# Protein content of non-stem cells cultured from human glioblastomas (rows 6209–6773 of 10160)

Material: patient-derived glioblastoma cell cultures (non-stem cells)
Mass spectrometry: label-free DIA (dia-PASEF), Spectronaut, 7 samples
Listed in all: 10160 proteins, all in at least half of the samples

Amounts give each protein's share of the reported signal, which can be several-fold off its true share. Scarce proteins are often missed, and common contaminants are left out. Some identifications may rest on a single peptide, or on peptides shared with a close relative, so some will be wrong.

symbol	name	abundance (ppm)
MPHOSPH8	M-phase phosphoprotein 8	12
CP	Ceruloplasmin	12
CEP112	Centrosomal protein of 112 kDa	12
NUPR1	Nuclear protein 1	12
AHDC1	Transcription factor Gibbin	12
BRD3	Bromodomain-containing protein 3	12
PLAU	Urokinase-type plasminogen activator	12
DCUN1D4	DCN1-like protein 4	12
PRKD2	Serine/threonine-protein kinase D2	12
TMEM223	Transmembrane protein 223	12
EXOSC7	Exosome complex component RRP42	12
SULT1A1	Sulfotransferase 1A1	12
SMIM14	Small integral membrane protein 14	12
ZER1	Protein zer-1 homolog	12
MTURN	Maturin	12
LY75	Lymphocyte antigen 75	12
MAP2K7	Dual specificity mitogen-activated protein kinase kinase 7	12
CAB39L	Calcium-binding protein 39-like	12
SYS1	Protein SYS1 homolog	12
CALCOCO1	Calcium-binding and coiled-coil domain-containing protein 1	12
BDH1	D-beta-hydroxybutyrate dehydrogenase, mitochondrial	12
TAF10	Transcription initiation factor TFIID subunit 10	12
RFX5	DNA-binding protein RFX5	12
GIGYF1	GRB10-interacting GYF protein 1	12
POLR2D	DNA-directed RNA polymerase II subunit RPB4	12
PPL	Periplakin	12
SLC38A9	Neutral amino acid transporter 9	12
RNF141	RING finger protein 141	12
UBE2J2	Ubiquitin-conjugating enzyme E2 J2	12
NFIX	Nuclear factor 1 X-type	12
SMCR8	Guanine nucleotide exchange protein SMCR8	12
DICER1	Endoribonuclease Dicer	12
FZD7	Frizzled-7	12
PLIN4	Perilipin-4	12
PAM16	Mitochondrial import inner membrane translocase subunit TIM16	12
IRAK4	Interleukin-1 receptor-associated kinase 4	12
IFT70A	Intraflagellar transport protein 70A	12
OGDHL	2-oxoglutarate dehydrogenase-like, mitochondrial	12
NCKAP5L	Nck-associated protein 5-like	12
TRAFD1	TRAF-type zinc finger domain-containing protein 1	12
XYLB	Xylulose kinase	12
RAPGEF1	Rap guanine nucleotide exchange factor 1	12
SNX24	Sorting nexin-24	11
FBXO21	F-box only protein 21	11
LENG1	Leukocyte receptor cluster member 1	11
NUDT12	NAD-capped RNA hydrolase NUDT12	11
CENPP	Centromere protein P	11
MRPL43	Large ribosomal subunit protein mL43	11
DUSP22	Dual specificity protein phosphatase 22	11
FBXO42	F-box only protein 42	11
KIF27	Kinesin-like protein KIF27	11
MAGEB3	Melanoma-associated antigen B3	11
ITGAX	Integrin alpha-X	11
RB1CC1	RB1-inducible coiled-coil protein 1	11
GSTM1	Glutathione S-transferase Mu 1	11
POLR2G	DNA-directed RNA polymerase II subunit RPB7	11
CD274	Programmed cell death 1 ligand 1	11
ACAP3	Arf-GAP with coiled-coil, ANK repeat and PH domain-containing protein 3	11
PRICKLE1	Prickle-like protein 1	11
PDE2A	cGMP-dependent 3',5'-cyclic phosphodiesterase	11
GCFC2	Intron Large complex component GCFC2	11
CUTC	Copper homeostasis protein cutC homolog	11
PIGW	Glucosaminyl-phosphatidylinositol-acyltransferase PIGW	11
CCNB2	G2/mitotic-specific cyclin-B2	11
SHKBP1	SH3KBP1-binding protein 1	11
NFATC2IP	NFATC2-interacting protein	11
MAPT	Microtubule-associated protein tau	11
SIRT3	NAD-dependent protein deacetylase sirtuin-3, mitochondrial	11
IFT74	Intraflagellar transport protein 74 homolog	11
STARD5	StAR-related lipid transfer protein 5	11
IFT22	Intraflagellar transport protein 22 homolog	11
ATP8A1	Phospholipid-transporting ATPase IA	11
CYGB	Cytoglobin	11
URB2	Unhealthy ribosome biogenesis protein 2 homolog	11
NDUFAF1	Complex I intermediate-associated protein 30, mitochondrial	11
RFC2	Replication factor C subunit 2	11
DAAM2	Disheveled-associated activator of morphogenesis 2	11
NCOA4	Nuclear receptor coactivator 4	11
PIK3CB	Phosphatidylinositol 4,5-bisphosphate 3-kinase catalytic subunit beta isoform	11
ULK3	Serine/threonine-protein kinase ULK3	11
SH3BP5L	SH3 domain-binding protein 5-like	11
SMIM12	Small integral membrane protein 12	11
RAI1	Retinoic acid-induced protein 1	11
SEPHS2	Selenide, water dikinase 2	11
COL22A1	Collagen alpha-1(XXII) chain	11
RABL3	Rab-like protein 3	11
RNF220	E3 ubiquitin-protein ligase RNF220	11
POMK	Protein O-mannose kinase	11
PMF1	Polyamine-modulated factor 1	11
RHPN2	Rhophilin-2	11
PAIP2	Polyadenylate-binding protein-interacting protein 2	11
WEE2	Wee1-like protein kinase 2	11
FBXO45	F-box/SPRY domain-containing protein 1	11
FBXO38	F-box only protein 38	11
GLCCI1	Glucocorticoid-induced transcript 1 protein	11
R3HDM4	R3H domain-containing protein 4	11
NSUN6	tRNA (cytosine(72)-C(5))-methyltransferase NSUN6	11
COX15	Heme A synthase COX15	11
ZDHHC18	Palmitoyltransferase ZDHHC18	11
SLC39A3	Zinc transporter ZIP3	11
FSTL3	Follistatin-related protein 3	11
ATP13A2	Polyamine-transporting ATPase 13A2	11
EDNRB	Endothelin receptor type B	11
TLE3	Transducin-like enhancer protein 3	11
MED28	Mediator of RNA polymerase II transcription subunit 28	11
GRM1	Metabotropic glutamate receptor 1	11
DLG5	Disks large homolog 5	11
FAM199X	Protein FAM199X	11
LRRC14	Leucine-rich repeat-containing protein 14	11
TSC22D3	TSC22 domain family protein 3	11
CDO1	Cysteine dioxygenase type 1	11
POMT1	Protein O-mannosyl-transferase 1	11
TLK1	Serine/threonine-protein kinase tousled-like 1	11
TMEM51	Transmembrane protein 51	11
SERPING1	Plasma protease C1 inhibitor	11
RALGPS2	Ras-specific guanine nucleotide-releasing factor RalGPS2	11
GPALPP1	GPALPP motifs-containing protein 1	11
MRPL18	Large ribosomal subunit protein uL18m	11
BMP1	Bone morphogenetic protein 1	11
CLDN1	Claudin-1	11
IFNGR1	Interferon gamma receptor 1	11
SMARCAD1	SWI/SNF-related matrix-associated actin-dependent regulator of chromatin subfamily A containing DEAD/H box 1	11
THBD	Thrombomodulin	11
GPD1	Glycerol-3-phosphate dehydrogenase [NAD(+)], cytoplasmic	11
PTPMT1	Phosphatidylglycerophosphatase and protein-tyrosine phosphatase 1	11
IFT56	Intraflagellar transport protein 56	11
LYSMD1	LysM and putative peptidoglycan-binding domain-containing protein 1	11
PRKCH	Protein kinase C eta type	11
ATCAY	Caytaxin	11
DUSP11	RNA/RNP complex-1-interacting phosphatase	11
HES1	Transcription factor HES-1	11
P2RX7	P2X purinoceptor 7	11
PIGH	Phosphatidylinositol N-acetylglucosaminyltransferase subunit H	11
TSC22D1	TSC22 domain family protein 1	11
UBL3	Ubiquitin-like protein 3	11
G6PC3	Glucose-6-phosphatase 3	11
UXS1	UDP-glucuronic acid decarboxylase 1	11
CXADR	Coxsackievirus and adenovirus receptor	11
CDC42BPG	Serine/threonine-protein kinase MRCK gamma	11
IGFBP4	Insulin-like growth factor-binding protein 4	11
RPS6KB2	Ribosomal protein S6 kinase beta-2	11
CFAP410	Cilia- and flagella-associated protein 410	11
C6orf89	Bombesin receptor-activated protein C6orf89	11
PACS2	Phosphofurin acidic cluster sorting protein 2	11
POM121C	Nuclear envelope pore membrane protein POM 121C	11
COA7	Cytochrome c oxidase assembly factor 7	11
SULF1	Extracellular sulfatase Sulf-1	11
TMEM231	Transmembrane protein 231	11
ALPL	Alkaline phosphatase, tissue-nonspecific isozyme	11
UMAD1	UBAP1-MVB12-associated (UMA)-domain containing protein 1	11
PYROXD1	Pyridine nucleotide-disulfide oxidoreductase domain-containing protein 1	11
TMEM87B	Transmembrane protein 87B	11
FAM98C	Protein FAM98C	11
WDR55	WD repeat-containing protein 55	11
NOB1	RNA-binding protein NOB1	11
SEC11C	Signal peptidase complex catalytic subunit SEC11C	11
TNIK	TRAF2 and NCK-interacting protein kinase	11
ZNHIT2	Zinc finger HIT domain-containing protein 2	11
LIMD2	LIM domain-containing protein 2	11
CA13	Carbonic anhydrase 13	11
CYFIP2	Cytoplasmic FMR1-interacting protein 2	11
FBXO6	F-box only protein 6	11
TTC17	Tetratricopeptide repeat protein 17	11
GABARAPL1	Gamma-aminobutyric acid receptor-associated protein-like 1	11
MED12	Mediator of RNA polymerase II transcription subunit 12	11
ATP11B	Phospholipid-transporting ATPase IF	11
APOBR	Apolipoprotein B receptor	11
SPATA2L	Spermatogenesis-associated protein 2-like protein	11
HDAC8	Histone deacetylase 8	11
DMAP1	DNA methyltransferase 1-associated protein 1	11
AGTPBP1	Cytosolic carboxypeptidase 1	11
TAMM41	Phosphatidate cytidylyltransferase, mitochondrial	11
IFT172	Intraflagellar transport protein 172 homolog	11
SPATS2	Spermatogenesis-associated serine-rich protein 2	11
B3GALNT2	UDP-GalNAc:beta-1,3-N-acetylgalactosaminyltransferase 2	11
YEATS2	YEATS domain-containing protein 2	11
PXMP2	Peroxisomal membrane protein 2	11
MED24	Mediator of RNA polymerase II transcription subunit 24	11
HLA-DMA	HLA class II histocompatibility antigen, DM alpha chain	11
SNX15	Sorting nexin-15	11
DIP2C	Disco-interacting protein 2 homolog C	11
PPP1R12B	Protein phosphatase 1 regulatory subunit 12B	11
BLOC1S3	Biogenesis of lysosome-related organelles complex 1 subunit 3	11
ACE	Angiotensin-converting enzyme	11
APOBEC3F	DNA dC->dU-editing enzyme APOBEC-3F	11
MAMDC2	MAM domain-containing protein 2	11
ANKRD13D	Ankyrin repeat domain-containing protein 13D	11
CCDC97	Coiled-coil domain-containing protein 97	11
C1orf52	UPF0690 protein C1orf52	11
PACSIN1	Protein kinase C and casein kinase substrate in neurons protein 1	11
ACTN2	Alpha-actinin-2	11
DOCK4	Dedicator of cytokinesis protein 4	11
RASGRF2	Ras-specific guanine nucleotide-releasing factor 2	11
GNA14	Guanine nucleotide-binding protein subunit alpha-14	11
ZFP36L2	mRNA decay activator protein ZFP36L2	11
PKP2	Plakophilin-2	11
MB21D2	Nucleotidyltransferase MB21D2	11
MANEA	Glycoprotein endo-alpha-1,2-mannosidase	11
EFR3A	Protein EFR3 homolog A	11
MEGF6	Multiple epidermal growth factor-like domains protein 6	11
SLC35B3	Adenosine 3'-phospho 5'-phosphosulfate transporter 2	11
R3HDM1	R3H domain-containing protein 1	11
CLMP	CXADR-like membrane protein	11
VTI1A	Vesicle transport through interaction with t-SNAREs homolog 1A	11
ENPP7	Ectonucleotide pyrophosphatase/phosphodiesterase family member 7	11
SLC22A23	Solute carrier family 22 member 23	11
CCDC106	Coiled-coil domain-containing protein 106	11
BACH1	Transcription regulator protein BACH1	11
DDX60L	Probable ATP-dependent RNA helicase DDX60-like	11
PRORP	Mitochondrial ribonuclease P catalytic subunit	11
DHRS3	Short-chain dehydrogenase/reductase 3	11
STON1	Stonin-1	11
HELZ2	3'-5' exoribonuclease HELZ2	11
UBL5	Ubiquitin-like protein 5	11
IFT43	Intraflagellar transport protein 43 homolog	11
ARHGEF28	Rho guanine nucleotide exchange factor 28	11
JOSD1	Josephin-1	11
STK38	Serine/threonine-protein kinase 38	11
HERC1	Probable E3 ubiquitin-protein ligase HERC1	11
TNS2	Tensin-2	11
MIS12	Protein MIS12 homolog	11
NEMP1	Nuclear envelope integral membrane protein 1	11
TRMU	Mitochondrial tRNA-specific 2-thiouridylase 1	11
PPP2R2D	Serine/threonine-protein phosphatase 2A 55 kDa regulatory subunit B delta isoform	11
ETV6	Transcription factor ETV6	11
MX2	Interferon-induced GTP-binding protein Mx2	11
CISD1	CDGSH iron-sulfur domain-containing protein 1	11
TTF2	Transcription termination factor 2	11
SERAC1	Protein SERAC1	11
SLC25A18	Mitochondrial glutamate carrier 2	11
KCNIP3	Calsenilin	11
ATN1	Atrophin-1	11
TYW5	tRNA wybutosine-synthesizing protein 5	11
IFT57	Intraflagellar transport protein 57 homolog	11
RNF2	E3 ubiquitin-protein ligase RING2	11
NACAD	NAC-alpha domain-containing protein 1	11
DCAF10	DDB1- and CUL4-associated factor 10	11
SLIT2	Slit homolog 2 protein	11
RPUSD2	Pseudouridylate synthase RPUSD2	11
INTS15	Integrator complex subunit 15	11
BRD8	Bromodomain-containing protein 8	11
UTP4	U3 small nucleolar RNA-associated protein 4 homolog	11
MED7	Mediator of RNA polymerase II transcription subunit 7	11
USP38	Ubiquitin carboxyl-terminal hydrolase 38	11
ZBTB17	Zinc finger and BTB domain-containing protein 17	11
VPS13D	Intermembrane lipid transfer protein VPS13D	11
ROMO1	Reactive oxygen species modulator 1	11
PNISR	Arginine/serine-rich protein PNISR	11
ABHD6	Monoacylglycerol lipase ABHD6	11
TMEM167B	Protein kish-B	11
RNASET2	Ribonuclease T2	11
SESN2	Sestrin-2	11
GPR108	Protein GPR108	11
HMCES	Abasic site processing protein HMCES	11
VIRMA	Protein virilizer homolog	11
ZNF718	Zinc finger protein 718	11
CCDC127	Coiled-coil domain-containing protein 127	11
IFT52	Intraflagellar transport protein 52 homolog	11
NOP10	H/ACA ribonucleoprotein complex subunit 3	11
FGFRL1	Fibroblast growth factor receptor-like 1	11
ANKRD46	Ankyrin repeat domain-containing protein 46	11
C5orf22	UPF0489 protein C5orf22	11
DNTTIP1	Deoxynucleotidyltransferase terminal-interacting protein 1	11
NEPRO	Nucleolus and neural progenitor protein	11
NEK6	Serine/threonine-protein kinase Nek6	11
PPIL2	RING-type E3 ubiquitin-protein ligase PPIL2	11
AGA	N(4)-(beta-N-acetylglucosaminyl)-L-asparaginase	11
CCDC12	Coiled-coil domain-containing protein 12	11
NAT14	Probable N-acetyltransferase 14	11
MED20	Mediator of RNA polymerase II transcription subunit 20	11
CPE	Carboxypeptidase E	11
ARG1	Arginase-1	11
GORAB	RAB6-interacting golgin	11
USP28	Ubiquitin carboxyl-terminal hydrolase 28	11
FRMD4A	FERM domain-containing protein 4A	11
GTPBP2	GTP-binding protein 2	11
BCKDK	Branched-chain alpha-ketoacid dehydrogenase kinase	11
S100A3	Protein S100-A3	11
SLC43A3	Equilibrative nucleobase transporter 1	10
CNNM4	Metal transporter CNNM4	10
MRM1	rRNA methyltransferase 1, mitochondrial	10
SLC35D2	Nucleotide sugar transporter SLC35D2	10
FGFR3	Fibroblast growth factor receptor 3	10
GEMIN6	Gem-associated protein 6	10
WDR24	GATOR2 complex protein WDR24	10
FAM184B	Protein FAM184B	10
POLD2	DNA polymerase delta subunit 2	10
MCEE	Methylmalonyl-CoA epimerase, mitochondrial	10
RPUSD3	Mitochondrial mRNA pseudouridine synthase RPUSD3	10
LGALS8	Galectin-8	10
EEF2K	Eukaryotic elongation factor 2 kinase	10
TMEM120B	Transmembrane protein 120B	10
NUF2	Kinetochore protein Nuf2	10
FAR2	Fatty acyl-CoA reductase 2	10
C2orf49	Ashwin	10
STK26	Serine/threonine-protein kinase 26	10
LAMTOR4	Ragulator complex protein LAMTOR4	10
SAMD4A	Protein Smaug homolog 1	10
UBE2B	Ubiquitin-conjugating enzyme E2 B	10
KNSTRN	Small kinetochore-associated protein	10
EGLN3	Prolyl hydroxylase EGLN3	10
NKAP	NF-kappa-B-activating protein	10
CUEDC2	CUE domain-containing protein 2	10
C18orf32	UPF0729 protein C18orf32	10
NDEL1	Nuclear distribution protein nudE-like 1	10
USPL1	SUMO-specific isopeptidase USPL1	10
TMEM106C	Transmembrane protein 106C	10
MTFR1	Mitochondrial fission regulator 1	10
RPS6KA1	Ribosomal protein S6 kinase alpha-1	10
ZNF787	Zinc finger protein 787	10
PLEKHB2	Pleckstrin homology domain-containing family B member 2	10
STAG1	Cohesin subunit SA-1	10
CRISPLD2	Cysteine-rich secretory protein LCCL domain-containing 2	10
SLC35F2	Solute carrier family 35 member F2	10
ERGIC2	Endoplasmic reticulum-Golgi intermediate compartment protein 2	10
CDKN2C	Cyclin-dependent kinase 4 inhibitor C	10
MUL1	Mitochondrial ubiquitin ligase activator of NFKB 1	10
COX16	Cytochrome c oxidase assembly protein COX16 homolog, mitochondrial	10
WDR43	WD repeat-containing protein 43	10
RPP25	Ribonuclease P protein subunit p25	10
PRIM1	DNA primase small subunit	10
TXNL4B	Thioredoxin-like protein 4B	10
MMTAG2	Multiple myeloma tumor-associated protein 2	10
GPN1	GPN-loop GTPase 1	10
DESI1	Desumoylating isopeptidase 1	10
WWC2	Protein WWC2	10
SECISBP2L	Selenocysteine insertion sequence-binding protein 2-like	10
RSPRY1	RING finger and SPRY domain-containing protein 1	10
ARIH2	E3 ubiquitin-protein ligase ARIH2	10
GALNT10	Polypeptide N-acetylgalactosaminyltransferase 10	10
GPCPD1	Glycerophosphocholine phosphodiesterase GPCPD1	10
BTD	Biotinidase	10
TYK2	Non-receptor tyrosine-protein kinase TYK2	10
TARBP2	RISC-loading complex subunit TARBP2	10
DHX35	Probable ATP-dependent RNA helicase DHX35	10
ASPA	Aspartoacylase	10
MOCS2	Molybdopterin synthase catalytic subunit	10
EXOSC3	Exosome complex component RRP40	10
RGS10	Regulator of G-protein signaling 10	10
DNLZ	DNL-type zinc finger protein	10
CRISPLD1	Cysteine-rich secretory protein LCCL domain-containing 1	10
NRP2	Neuropilin-2	10
DHX33	ATP-dependent RNA helicase DHX33	10
HMGN5	High mobility group nucleosome-binding domain-containing protein 5	10
ZEB1	Zinc finger E-box-binding homeobox 1	10
CUSTOS	Protein CUSTOS	10
ARL5B	ADP-ribosylation factor-like protein 5B	10
FHIP1B	FHF complex subunit HOOK-interacting protein 1B	10
SLC25A40	Mitochondrial glutathione transporter SLC25A40	10
SEMA4C	Semaphorin-4C	10
PHF1	PHD finger protein 1	10
PRKRIP1	PRKR-interacting protein 1	10
SNX13	Sorting nexin-13	10
MTERF4	Transcription termination factor 4, mitochondrial	10
GUCY1A2	Guanylate cyclase soluble subunit alpha-2	10
SLC66A3	Solute carrier family 66 member 3	10
SLU7	Pre-mRNA-splicing factor SLU7	10
EMSY	BRCA2-interacting transcriptional repressor EMSY	10
MEF2D	Myocyte-specific enhancer factor 2D	10
TTC21B	Tetratricopeptide repeat protein 21B	10
SYNE3	Nesprin-3	10
C8orf88	Uncharacterized protein C8orf88	10
RRAGA	Ras-related GTP-binding protein A	10
IMPDH1	Inosine-5'-monophosphate dehydrogenase 1	10
RBKS	Ribokinase	10
LRIG3	Leucine-rich repeats and immunoglobulin-like domains protein 3	10
ATF1	Cyclic AMP-dependent transcription factor ATF-1	10
GTPBP6	Putative GTP-binding protein 6	10
ALG13	UDP-N-acetylglucosamine transferase subunit ALG13	10
PDK3	[Pyruvate dehydrogenase (acetyl-transferring)] kinase isozyme 3, mitochondrial	10
MCAT	Malonyl-CoA-acyl carrier protein transacylase, mitochondrial	10
SMDT1	Essential MCU regulator, mitochondrial	10
MT-CO3	Cytochrome c oxidase subunit 3	10
BTN2A1	Butyrophilin subfamily 2 member A1	10
STEEP1	STING ER exit protein	10
LIMCH1	LIM and calponin homology domains-containing protein 1	10
C3orf38	Uncharacterized protein C3orf38	10
ENTPD7	Ectonucleoside triphosphate diphosphohydrolase 7	10
FAM234B	Protein FAM234B	10
LAMC3	Laminin subunit gamma-3	10
SNX11	Sorting nexin-11	10
GUF1	Translation factor GUF1, mitochondrial	10
TMEM243	Transmembrane protein 243	10
FBXL3	F-box/LRR-repeat protein 3	10
MAP3K20	Mitogen-activated protein kinase kinase kinase 20	10
UBE3B	Ubiquitin-protein ligase E3B	10
BLOC1S2	Biogenesis of lysosome-related organelles complex 1 subunit 2	10
KDM5C	Lysine-specific demethylase 5C	10
LTBP1	Latent-transforming growth factor beta-binding protein 1	10
RAMP1	Receptor activity-modifying protein 1	10
DAB1	Disabled homolog 1	10
CLP1	Polyribonucleotide 5'-hydroxyl-kinase Clp1	10
GPRASP2	G-protein coupled receptor-associated sorting protein 2	10
MTG2	Mitochondrial ribosome-associated GTPase 2	10
PCOLCE	Procollagen C-endopeptidase enhancer 1	10
NSMCE2	E3 SUMO-protein ligase NSE2	10
ABCB10	ATP-binding cassette sub-family B member 10, mitochondrial	10
PPDPF	Pancreatic progenitor cell differentiation and proliferation factor	10
PCIF1	mRNA (2'-O-methyladenosine-N(6)-)-methyltransferase	10
HPCAL4	Hippocalcin-like protein 4	10
PANK1	Pantothenate kinase 1	10
TMA7	Translation machinery-associated protein 7	10
NRF1	Nuclear respiratory factor 1	10
DHX40	Probable ATP-dependent RNA helicase DHX40	10
SLC9A6	Sodium/hydrogen exchanger 6	10
ALG8	Dolichyl pyrophosphate Glc1Man9GlcNAc2 alpha-1,3-glucosyltransferase	10
AGPAT2	1-acyl-sn-glycerol-3-phosphate acyltransferase beta	10
KLHL18	Kelch-like protein 18	10
TNFAIP8	Tumor necrosis factor alpha-induced protein 8	10
MRPS33	Small ribosomal subunit protein mS33	10
RPL26L1	Ribosomal protein uL24-like	10
LDB3	LIM domain-binding protein 3	10
BCL7C	B-cell CLL/lymphoma 7 protein family member C	10
PPP4R3B	Serine/threonine-protein phosphatase 4 regulatory subunit 3B	10
RB1	Retinoblastoma-associated protein	10
AIRIM	AFG2-interacting ribosome maturation factor	10
LEPROT	Leptin receptor gene-related protein	10
BICD1	Protein bicaudal D homolog 1	10
DENND6A	Protein DENND6A	10
MAN2A2	Alpha-mannosidase 2x	10
ZC2HC1A	Zinc finger C2HC domain-containing protein 1A	10
PCBP4	Poly(rC)-binding protein 4	10
LPGAT1	Acyl-CoA:lysophosphatidylglycerol acyltransferase 1	9.9
SLC25A43	Solute carrier family 25 member 43	9.9
FOSL2	Fos-related antigen 2	9.9
DTNBP1	Dysbindin	9.9
ADCY5	Adenylate cyclase type 5	9.9
PHYKPL	5-phosphohydroxy-L-lysine phospho-lyase	9.9
SLC27A3	Long-chain fatty acid transport protein 3	9.9
ITPKB	Inositol-trisphosphate 3-kinase B	9.9
ZCCHC17	Zinc finger CCHC domain-containing protein 17	9.9
RPP21	Ribonuclease P protein subunit p21	9.9
HDAC4	Histone deacetylase 4	9.9
AP3S2	AP-3 complex subunit sigma-2	9.9
ORC2	Origin recognition complex subunit 2	9.9
MIGA2	Mitoguardin 2	9.9
MLLT1	Protein ENL	9.9
COL13A1	Collagen alpha-1(XIII) chain	9.9
TNFAIP2	Tumor necrosis factor alpha-induced protein 2	9.9
SNX21	Sorting nexin-21	9.9
MAP3K5	Mitogen-activated protein kinase kinase kinase 5	9.9
RIOK2	Serine/threonine-protein kinase RIO2	9.9
INTS11	Integrator complex subunit 11	9.9
BAIAP2L1	BAR/IMD domain-containing adapter protein 2-like 1	9.9
MSR1	Macrophage scavenger receptor types I and II	9.8
ULK1	Serine/threonine-protein kinase ULK1	9.8
MIDEAS	Mitotic deacetylase-associated SANT domain protein	9.8
STX3	Syntaxin-3	9.8
N4BP1	NEDD4-binding protein 1	9.8
CLEC16A	Protein CLEC16A	9.8
HOMER1	Homer protein homolog 1	9.8
DHRS11	Dehydrogenase/reductase SDR family member 11	9.8
INCENP	Inner centromere protein	9.8
PDSS2	All trans-polyprenyl-diphosphate synthase PDSS2	9.8
KLHL4	Kelch-like protein 4	9.8
MAZ	Myc-associated zinc finger protein	9.8
REEP2	Receptor expression-enhancing protein 2	9.8
CALCRL	Calcitonin gene-related peptide type 1 receptor	9.8
MZT1	Mitotic-spindle organizing protein 1	9.8
MRPL32	Large ribosomal subunit protein bL32m	9.8
TTL	Tubulin--tyrosine ligase	9.8
PLEKHF2	Pleckstrin homology domain-containing family F member 2	9.8
FABP4	Fatty acid-binding protein, adipocyte	9.8
ASB1	Ankyrin repeat and SOCS box protein 1	9.8
IGF1R	Insulin-like growth factor 1 receptor	9.8
CAPRIN2	Caprin-2	9.8
MADD	MAP kinase-activating death domain protein	9.7
ALYREF	THO complex subunit 4	9.7
GTF2H2	General transcription factor IIH subunit 2	9.7
TIAM1	Rho guanine nucleotide exchange factor TIAM1	9.7
XPA	DNA repair protein complementing XP-A cells	9.7
SLC25A46	Mitochondrial outer membrane protein SLC25A46	9.7
TAF9	Transcription initiation factor TFIID subunit 9	9.7
FRMD5	FERM domain-containing protein 5	9.7
ECHDC3	Enoyl-CoA hydratase domain-containing protein 3, mitochondrial	9.7
INTS10	Integrator complex subunit 10	9.7
APTX	Aprataxin	9.7
DEPDC5	GATOR1 complex protein DEPDC5	9.7
PLA2G4C	Cytosolic phospholipase A2 gamma	9.7
EEF1AKMT1	EEF1A lysine methyltransferase 1	9.7
PRELID1	PRELI domain-containing protein 1, mitochondrial	9.7
PDCD11	Protein RRP5 homolog	9.7
MAOB	Amine oxidase [flavin-containing] B	9.7
EFCAB14	EF-hand calcium-binding domain-containing protein 14	9.7
HLA-DMB	HLA class II histocompatibility antigen, DM beta chain	9.7
XPR1	Solute carrier family 53 member 1	9.7
RAB11A	Ras-related protein Rab-11A	9.7
BRD7	Bromodomain-containing protein 7	9.7
ERF	ETS domain-containing transcription factor ERF	9.7
FBXW5	F-box/WD repeat-containing protein 5	9.7
PDGFD	Platelet-derived growth factor D	9.7
MAGED4	Melanoma-associated antigen D4	9.7
DNAJC16	DnaJ homolog subfamily C member 16	9.7
SOX2	Transcription factor SOX-2	9.7
TAX1BP1	Tax1-binding protein 1	9.7
THBS3	Thrombospondin-3	9.7
HERC5	E3 ISG15--protein ligase HERC5	9.7
RBFA	Putative ribosome-binding factor A, mitochondrial	9.7
MTCL1	Microtubule cross-linking factor 1	9.7
SMURF2	E3 ubiquitin-protein ligase SMURF2	9.7
TCTN3	Tectonic-3	9.7
RPIA	Ribose-5-phosphate isomerase	9.6
MFAP3	Microfibril-associated glycoprotein 3	9.6
STARD3	StAR-related lipid transfer protein 3	9.6
SSNA1	Microtubule nucleation factor SSNA1	9.6
RAC3	Ras-related C3 botulinum toxin substrate 3	9.6
TMCC1	Transmembrane and coiled-coil domains protein 1	9.6
H2AC21	Histone H2A type 2-B	9.6
CDK5RAP1	Mitochondrial tRNA methylthiotransferase CDK5RAP1	9.6
CTNNA2	Catenin alpha-2	9.6
PTPN13	Tyrosine-protein phosphatase non-receptor type 13	9.6
ABHD4	(Lyso)-N-acylphosphatidylethanolamine lipase	9.6
WHR1	Winged helix repair factor 1	9.6
PLRG1	Pleiotropic regulator 1	9.6
ASPM	Abnormal spindle-like microcephaly-associated protein	9.6
NOVA2	RNA-binding protein Nova-2	9.6
RAPGEF6	Rap guanine nucleotide exchange factor 6	9.6
PLEKHM1	Pleckstrin homology domain-containing family M member 1	9.6
TMEM68	DGAT1/2-independent enzyme synthesizing storage lipids	9.6
MTMR12	Myotubularin-related protein 12	9.6
SUMO1	Small ubiquitin-related modifier 1	9.6
LTO1	Protein LTO1 homolog	9.6
COX11	Cytochrome c oxidase assembly protein COX11, mitochondrial	9.6
REX1BD	Required for excision 1-B domain-containing protein	9.6
ABCC10	ATP-binding cassette sub-family C member 10	9.6
TMEM209	Transmembrane protein 209	9.6
SLFN11	Schlafen family member 11	9.6
BCHE	Cholinesterase	9.6
ACSL5	Long-chain-fatty-acid--CoA ligase 5	9.6
FAM20C	Extracellular serine/threonine protein kinase FAM20C	9.6
TMOD2	Tropomodulin-2	9.6
TDRP	Testis development-related protein	9.6
SZRD1	SUZ RNA-binding domain-containing	9.6
MRTFB	Myocardin-related transcription factor B	9.6
NT5C3B	7-methylguanosine phosphate-specific 5'-nucleotidase	9.6
PHC3	Polyhomeotic-like protein 3	9.6
NHSL1	NHS-like protein 1	9.6
ADGRL1	Adhesion G protein-coupled receptor L1	9.6
ATXN3	Ataxin-3	9.6
SLIT3	Slit homolog 3 protein	9.6
RAB36	Ras-related protein Rab-36	9.5
MYOZ2	Myozenin-2	9.5
SLC30A5	Proton-coupled zinc antiporter SLC30A5	9.5
PIPSL	Putative PIP5K1A and PSMD4-like protein	9.5
FHIP2B	FHF complex subunit HOOK-interacting protein 2B	9.5
FAT4	Protocadherin Fat 4	9.5
SLC22A4	Solute carrier family 22 member 4	9.5
TMEM67	Meckelin	9.5
MELTF	Melanotransferrin	9.5
AMIGO2	Amphoterin-induced protein 2	9.5
ZBTB38	Zinc finger and BTB domain-containing protein 38	9.5
METTL15	12S rRNA N(4)-cytidine methyltransferase METTL15	9.5
TMUB2	Transmembrane and ubiquitin-like domain-containing protein 2	9.5
CMSS1	Protein CMSS1	9.5
KIF4A	Chromosome-associated kinesin KIF4A	9.5
FKRP	Ribitol 5-phosphate transferase FKRP	9.5
INPP5F	Phosphatidylinositide phosphatase SAC2	9.5
SUOX	Sulfite oxidase, mitochondrial	9.5
NDC1	Nucleoporin NDC1	9.5
MEX3C	RNA-binding E3 ubiquitin-protein ligase MEX3C	9.5
SRGN	Serglycin	9.5
RTF2	Replication termination factor 2	9.5
EED	Polycomb protein EED	9.5
STXBP4	Syntaxin-binding protein 4	9.5
FSD1	Fibronectin type III and SPRY domain-containing protein 1	9.5